JPT1 Jupiter microtubule associated homolog 1, Sus scrofa

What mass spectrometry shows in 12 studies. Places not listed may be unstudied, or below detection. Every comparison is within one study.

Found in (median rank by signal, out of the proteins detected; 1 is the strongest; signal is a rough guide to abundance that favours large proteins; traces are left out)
skeletal muscle  rank 200 of 780 (1 study)
IPEC-J2 cells  rank 710 of 2000 (1 study)
IPEC-J2 cells (Sus scrofa with Salmonella enterica)  rank 800 of 2100 (1 study)
cerebral cortex  rank 1900 of 4600 (1 study)
airway leukocytes  rank 1600 of 2400 (1 study)
pancreatic ductal organoids  rank 3000 of 8300 (1 study)
duodenum  rank 2000 of 3500 (1 study)
liver  rank 2600 of 5600 (1 study)
caudate nucleus  rank 2600 of 5100 (1 study)
lung  rank 2700 of 4600 (1 study)
anterior pituitary cells  rank 3400 of 6400 (1 study)
left ventricle  rank 3000 of 5000 (1 study)
right ventricle  rank 3300 of 5000 (1 study)
left atrium  rank 3400 of 5200 (1 study)
right atrium  rank 3500 of 5200 (1 study)

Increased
longissimus dorsi muscle of large-body Lijiang pigs; 6 months vs 0 months old, large-body Lijiang pigs: 2.5-fold (n=3)
longissimus dorsi muscle of small-body Lijiang pigs; 6 months vs 0 months old, small-body Lijiang pigs: 2.7-fold (n=3)

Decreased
exudate from pork longissimus lumborum muscle, peptides below 10 kDa; storage at -2 C for 25 days vs fresh: quantified only in fresh (n=3)
exudate from pork longissimus lumborum muscle, peptides below 10 kDa; storage at 4 C for 15 days vs fresh: quantified only in fresh (n=3)